# Homo sapiens DPPA5 Developmental pluripotency-associated 5 protein

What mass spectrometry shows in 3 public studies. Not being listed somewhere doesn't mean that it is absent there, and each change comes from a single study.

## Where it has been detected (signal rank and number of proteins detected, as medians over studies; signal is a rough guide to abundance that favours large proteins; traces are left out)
• trophectoderm-like cells [rank 3100 of 8600 (1 study)]
• BeWo b30 cells [rank 2200 of 4000 (1 study)]
• naive pluripotent stem cells [rank 2500 of 4300 (1 study)]

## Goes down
• human naive pluripotent stem cells differentiated in 2D culture toward trophectoderm; 2% DMSO vs N2B27 medium without DMSO: 5.4x